**rbk1 Ribokinase, Schizosaccharomyces pombe**

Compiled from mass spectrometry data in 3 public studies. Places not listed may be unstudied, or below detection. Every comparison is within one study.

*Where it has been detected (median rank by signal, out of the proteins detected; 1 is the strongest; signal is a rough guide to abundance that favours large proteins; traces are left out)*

  cultured cells — rank 1200 of 2300 (1 study)

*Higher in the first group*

  Schizosaccharomyces pombe whole-cell lysates; phosphate-free medium for 4 h vs before starvation: 1.6×
  Schizosaccharomyces pombe whole-cell lysates; phosphate-free medium for 8 h vs before starvation: 2×
  Schizosaccharomyces pombe whole-cell lysates; phosphate-free medium for 12 h vs before starvation: 2.2×
  Schizosaccharomyces pombe whole-cell lysates; phosphate-free medium for 24 h vs before starvation: 2.2×
  culture medium of Schizosaccharomyces pombe cells grown in defined synthetic medium for 12 h; phosphate starvation for 12 h vs phosphate-replete medium: 1.9× (n=3)